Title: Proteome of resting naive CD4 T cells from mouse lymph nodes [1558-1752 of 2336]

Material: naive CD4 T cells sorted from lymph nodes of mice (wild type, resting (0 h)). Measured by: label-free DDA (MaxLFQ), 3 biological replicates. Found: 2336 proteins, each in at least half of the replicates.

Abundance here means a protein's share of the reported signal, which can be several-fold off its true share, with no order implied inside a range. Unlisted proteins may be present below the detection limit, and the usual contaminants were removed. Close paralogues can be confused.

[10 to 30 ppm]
AP2-associated protein kinase 1 (Aak1); ATP-binding cassette sub-family F member 2 (Abcf2); Acetyl-CoA acetyltransferase, cytosolic (Acat2); Cytoplasmic aconitate hydratase (Aco1); Double-stranded RNA-specific adenosine deaminase (Adar); Arf-GAP domain and FG repeat-containing protein 1 (Agfg1); Acylglycerol kinase, mitochondrial (Agk); A-kinase anchor protein 8-like (Akap8l); Aldehyde dehydrogenase family 3 member A2 (Aldh3a2); Dolichyl-phosphate beta-glucosyltransferase (Alg5); MICOS complex subunit Mic27 (Apool).
ADP-ribosylation factor 4 (Arf4); Arfaptin-1 (Arfip1); AT-rich interactive domain-containing protein 1B (Arid1b); E3 ubiquitin-protein ligase ARIH1 (Arih1); ADP-ribosylation factor-like protein 1 (Arl1); Ataxin-2-like protein (Atxn2l); Large proline-rich protein BAG6 (Bag6); Bromodomain-containing protein 2 (Brd2); Calcium/calmodulin-dependent protein kinase type II subunit delta (Camk2d); Calcium/calmodulin-dependent protein kinase type IV (Camk4); Caspase-3 (Casp3).
Cerebral cavernous malformations protein 2 homolog (Ccm2); T-cell surface antigen CD2 (Cd2); CD48 antigen (Cd48); CGG triplet repeat-binding protein 1 (Cggbp1); Cytoskeleton-associated protein 5 (Ckap5); Copine-3 (Cpne3); Cleavage and polyadenylation specificity factor subunit 3 (Cpsf3); Casein kinase I isoform alpha (Csnk1a1); Cleavage stimulation factor subunit 2 (Cstf2/Cstf2t); CYFIP-related Rac1 interactor A (Cyria); Cytohesin-1 (Cyth1).
Lipoamide acyltransferase component of branched-chain alpha-keto acid dehydrogenase complex, mitochondrial (Dbt); DENN domain-containing protein 2D (Dennd2d); 7-dehydrocholesterol reductase (Dhcr7); Dihydrofolate reductase (Dhfr); DnaJ heat shock protein family (Hsp40) member C13 (Dnajc13); Cytoplasmic dynein 1 intermediate chain 2 (Dync1i2); Eukaryotic translation initiation factor 2A (Eif2a); Echinoderm microtubule-associated protein-like 4 (Eml4); Epidermal growth factor receptor substrate 15 (Eps15); Persulfide dioxygenase ETHE1, mitochondrial (Ethe1); Exosome complex exonuclease RRP42 (Exosc7).
Constitutive coactivator of PPAR-gamma-like protein 1 (FAM120A); NADPH:adrenodoxin oxidoreductase, mitochondrial (Fdxr); Ferritin heavy chain (Fth1); Ferritin light chain 1 (Ftl1); pre-rRNA 2'-O-ribose RNA methyltransferase FTSJ3 (Ftsj3); Galactose mutarotase (Galm); Guanylate-binding protein 6 (Gbp6/Gbp4); GTPase IMAP family member 3 (Gimap3/Gimap5); Golgi apparatus protein 1 (Glg1); Ganglioside GM2 activator (Gm2a); Mannose-1-phosphate guanylyltransferase regulatory subunit alpha (Gmppa).
Guanine nucleotide-binding protein G(s) subunit alpha isoforms short (Gnas); G protein-coupled receptor kinase 6 (Grk6); Gasdermin-D (Gsdmd); General transcription factor IIF subunit 1 (Gtf2f1); General transcription factor IIF subunit 2 (Gtf2f2); Guanylate kinase (Guk1); 3-hydroxyisobutyrate dehydrogenase, mitochondrial (Hibadh); Hydroxymethylglutaryl-CoA lyase, mitochondrial (Hmgcl); Histone PARylation factor 1 (Hpf1); 17S U2 SnRNP complex component HTATSF1 (Htatsf1); Isoamyl acetate-hydrolyzing esterase 1 homolog (Iah1).
Isoleucine--tRNA ligase, mitochondrial (Iars2); Isocitrate dehydrogenase [NADP] cytoplasmic (Idh1); Zinc finger protein Aiolos (Ikzf3); Type II inositol 3,4-bisphosphate 4-phosphatase (Inpp4b); Inositol-3-phosphate synthase 1 (Isyna1); Protein IWS1 homolog (Iws1); Glutathione S-transferase LANCL1 (Lancl1); Cytosol aminopeptidase (Lap3); Cation-dependent mannose-6-phosphate receptor (M6pr); Dual specificity mitogen-activated protein kinase kinase 3 (Map2k3); Calcium uniporter protein, mitochondrial (Mcu).
[F-actin]-monooxygenase MICAL1 (Mical1); U3 small nucleolar ribonucleoprotein protein MPP10 (Mphosph10); Metastasis-associated protein MTA1 (Mta1); Major vault protein (Mvp); NAD(P)H-hydrate epimerase (Naxe); NADH dehydrogenase [ubiquinone] 1 alpha subcomplex subunit 8 (Ndufa8); NADH dehydrogenase [ubiquinone] 1 beta subcomplex subunit 8, mitochondrial (Ndufb8); NFATC2-interacting protein (Nfatc2ip); Nuclear factor NF-kappa-B p100 subunit (Nfkb2); Nuclear transcription factor Y subunit gamma (Nfyc); Protein NipSnap homolog 3B (Nipsnap3b).
Nitric oxide synthase-interacting protein (Nosip); Nardilysin (Nrdc); 7-methylguanosine phosphate-specific 5'-nucleotidase (Nt5c3b); NudC domain-containing protein 2 (Nudcd2); U8 snoRNA-decapping enzyme (Nudt16); Nuclear pore complex protein Nup160 (Nup160); Nuclear pore complex protein Nup50 (Nup50); Nuclear transport factor 2 (Nutf2); Ornithine aminotransferase, mitochondrial (Oat); Phosphofurin acidic cluster sorting protein 1 (Pacs1); Gamma-parvin (Parvg).
Propionyl-CoA carboxylase beta chain, mitochondrial (Pccb); Programmed cell death protein 5 (Pdcd5); Xaa-Pro dipeptidase (Pepd); Prefoldin subunit 5 (Pfdn5); Prefoldin subunit 6 (Pfdn6); Glycerol-3-phosphate phosphatase (Pgp); PHD finger protein 6 (Phf6); Phosphatidylinositol 4,5-bisphosphate 3-kinase catalytic subunit delta isoform (Pik3cd); Serine/threonine-protein kinase N1 (Pkn1); DNA-directed RNA polymerase II subunit RPB7 (Polr2g); Amidophosphoribosyltransferase (Ppat).
Protein phosphatase 1F (Ppm1f); E3 ubiquitin-protein ligase PPP1R11 (Ppp1r11); Nuclear inhibitor of protein phosphatase 1 (Ppp1r8); Serine/threonine-protein phosphatase 5 (Ppp5c); Polyglutamine-binding protein 1 (Pqbp1); 5'-AMP-activated protein kinase subunit gamma-1 (Prkag1); Prolyl-tRNA synthetase associated domain-containing protein 1 (Prorsd1); 26S proteasome non-ATPase regulatory subunit 14 (Psmd14); Uncharacterized protein FLJ45252 homolog (Q6PIU9); Ras-related protein Rab-18 (Rab18); Ras-related protein Rab-27A (Rab27a/Rab27b).
RNA guanine-N7 methyltransferase activating subunit (Ramac); Ras association domain-containing protein 5 (Rassf5); Retinoblastoma-binding protein 5 (Rbbp5); RNA-binding protein 10 (Rbm10); RNA-binding protein 12 (Rbm12); Splicing factor 45 (Rbm17); RNA-binding protein 26 (Rbm26); E3 ubiquitin-protein ligase RBX1 (Rbx1); Protein RER1 (Rer1); Regulator of G-protein signaling 14 (Rgs14); Receptor-interacting serine/threonine-protein kinase 3 (Ripk3).
Large ribosomal subunit protein uL30-like 1 (Rpl7l1); Ras-related GTP-binding protein A (Rraga/Rragb); Ribosome-binding protein 1 (Rrbp1); Ras suppressor protein 1 (Rsu1); Reticulon-3 (Rtn3); Ribosome maturation protein SBDS (Sbds); SR-related and CTD-associated factor 8 (Scaf8/Scaf4); Selenoprotein F (Selenof); Sentrin-specific protease 7 (Senp7); Small glutamine-rich tetratricopeptide repeat-containing protein alpha (Sgta); Adapter Sh3bgrl (Sh3bgrl).
Endophilin-B2 (Sh3glb2); Serine hydroxymethyltransferase, cytosolic (Shmt1); Paired amphipathic helix protein Sin3a (Sin3a); Signaling threshold-regulating transmembrane adapter 1 (Sit1); Amino acid transporter heavy chain SLC3A2 (Slc3a2); Schlafen family member 5 (Slfn5); Spermine synthase (Sms); Sorting nexin-6 (Snx6); Signal recognition particle 9 kDa protein (Srp9); Serine/arginine repetitive matrix protein 1 (Srrm1); RNA polymerase II subunit A C-terminal domain phosphatase SSU72 (Ssu72).
TAF15 RNA polymerase II, TATA box binding protein (TBP)-associated factor (Taf15); Carabin (Tbc1d10c); Tubulin-folding cofactor B (Tbcb); THO complex subunit 6 homolog (Thoc6); Transmembrane emp24 domain-containing protein 7 (Tmed7); Target of EGR1 protein 1 (Toe1); Tumor necrosis factor receptor type 1-associated DEATH domain protein (Tradd); TRAF3-interacting JNK-activating modulator (Traf3ip3); Translocating chain-associated membrane protein 1 (Tram1); Thyroid hormone receptor interactor 11 (Trip11); Thioredoxin domain-containing protein 17 (Txndc17).
Ubiquitin-protein ligase E3A (Ube3a); Ubiquitin-like domain-containing CTD phosphatase 1 (Ublcp1); UBX domain-containing protein 7 (Ubxn7); Vesicle-associated membrane protein 3 (Vamp3/Vamp2); Vacuolar protein sorting-associated protein 26B (Vps26b); Actin-binding protein WASF2 (Wasf2); WW domain-binding protein 11 (Wbp11); pre-mRNA 3' end processing protein WDR33 (Wdr33); WD repeat domain 36 (Wdr36); WD repeat-containing protein 5 (Wdr5); YTH domain-containing family protein 1 (Ythdf1).
CAAX prenyl protease 1 homolog (Zmpste24); Zyxin (Zyx).

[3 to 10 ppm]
AMP deaminase 2 (Ampd2); AP-2 complex subunit mu (Ap2m1); Outer mitochondrial transmembrane helix translocase (Atad1); Crooked neck-like protein 1 (Crnkl1); Probable rRNA-processing protein EBP2 (Ebna1bp2); Nucleolar GTP-binding protein 2 (Gnl2); H-2 class II histocompatibility antigen, A beta chain (H2-Ab1); MOB kinase activator 2 (Mob2); Protein LYRIC (Mtdh); Nuclear factor of activated T-cells, cytoplasmic 2 (Nfatc2); Propionyl-CoA carboxylase alpha chain, mitochondrial (Pcca); PCI domain-containing protein 2 (Pcid2); Serine/threonine-protein phosphatase 4 regulatory subunit 3A (Ppp4r3a); E3 ubiquitin-protein ligase BRE1A (Rnf20); Symplekin (Sympk); Tumor protein p53-inducible protein 11 (Trp53i11); Zinc finger RNA-binding protein (Zfr).